## PE 18:0_16:0

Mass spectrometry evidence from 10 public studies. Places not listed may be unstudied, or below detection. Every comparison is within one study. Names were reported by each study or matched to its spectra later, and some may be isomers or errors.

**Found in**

• bone marrow-derived macrophages (Mus musculus): 2 studies
• liver (Mus musculus): 2 studies
• MCF-7 cells (Homo sapiens): 1 study
• T-47D cells (Homo sapiens): 1 study
• A549 cells (Homo sapiens): 1 study
• RCC4 cells (Homo sapiens): 1 study
• glioblastoma stem cells (Homo sapiens): 1 study
• spleen (Myotis lucifugus): 1 study
• spleen (Myotis lucifugus with Pseudogymnoascus destructans): 1 study
• white adipose tissue (Myotis lucifugus): 1 study

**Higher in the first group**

• bone marrow-derived macrophages from male C57BL/6J mice; acetylated LDL preload vs untreated: 1.5× (n=4)
• bone marrow-derived macrophages from male C57BL/6J mice; TLR2 ligand (48 h) vs untreated: 2.8× (n=4)
• bone marrow-derived macrophages from male C57BL/6J mice; TLR7 ligand (48 h) vs untreated: 4.3× (n=4)
• bone marrow-derived macrophages from male C57BL/6J mice; TLR9 ligand (48 h) vs untreated: 4.6× (n=4)
• bone marrow-derived macrophages from male C57BL/6J mice; TLR7 ligand (48 h) vs no ligand, both preloaded with acetylated LDL: 1.6× (n=4)
• bone marrow-derived macrophages differentiated in culture from C57BL/6J mice; TLR2 ligand (24 h) vs untreated: 1.7× (n=4)
• bone marrow-derived macrophages differentiated in culture from C57BL/6J mice; TLR7 ligand (24 h) vs untreated: 2× (n=4)
• bone marrow-derived macrophages differentiated in culture from C57BL/6J mice; TLR9 ligand (24 h) vs untreated: 1.8× (n=4)
• bone marrow-derived macrophages differentiated in culture from C57BL/6J mice; TLR2 ligand (48 h) vs untreated: 3.2× (n=4); this study has 3 more such comparisons
• bone marrow-derived macrophages from C57BL/6J mice; TLR2 ligand (48 h) vs untreated, wild type: 2.6× (n=4)
• bone marrow-derived macrophages from C57BL/6J mice; TLR4 ligand (48 h) vs untreated, wild type: 1.8× (n=4)
• bone marrow-derived macrophages from C57BL/6J mice; TLR2 ligand (48 h) vs untreated, TRIF knockout: 2.5× (n=4)
• bone marrow-derived macrophages from C57BL/6J mice; TLR3 ligand (48 h) vs untreated, TRIF knockout: 2× (n=4)
• bone marrow-derived macrophages from C57BL/6J mice; TLR4 ligand (48 h) vs untreated, TRIF knockout: 2.6× (n=3)
• bone marrow-derived macrophages from C57BL/6J mice; TLR2 ligand (48 h) vs untreated: 2.4× (n=4)
• bone marrow-derived macrophages from C57BL/6J mice; TLR4 ligand (48 h) vs untreated: 2.1× (n=4)
• bone marrow-derived macrophages from C57BL/6J mice; TLR7 ligand (48 h) vs untreated: 3× (n=4)
• bone marrow-derived macrophages from C57BL/6J mice; TLR9 ligand (48 h) vs untreated: 2.8× (n=4)
• bone marrow-derived macrophages from C57BL/6J mice; TLR4 ligand (48 h) vs untreated, in MyD88 knockout: 1.8× (n=4)
• bone marrow-derived macrophages from C57BL/6J mice, wild-type; TLR4 ligand vs untreated: 2.5× (n=4)
• bone marrow-derived macrophages from C57BL/6J mice, wild-type; TLR4 ligand plus interferon-gamma vs untreated: 2× (n=4)
• bone marrow-derived macrophages from C57BL/6J mice, IFNAR knockout; interferon-gamma vs untreated, in IFNAR knockout cells: 1.8× (n=4)
• bone marrow-derived macrophages from C57BL/6J mice, IFNAR knockout; TLR4 ligand vs untreated, in IFNAR knockout cells: 2.5× (n=4)
• bone marrow-derived macrophages from C57BL/6J mice, IFNAR knockout; TLR4 ligand plus interferon-gamma vs untreated, in IFNAR knockout cells: 1.9× (n=4)

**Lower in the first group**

• bone marrow-derived macrophages from male C57BL/6J mice; TLR4 ligand (48 h) vs no ligand, both preloaded with acetylated LDL: 1.7× (n=4)
• bone marrow-derived macrophages from mice; LPS plus IFNγ vs untreated: 1.5× (n=4)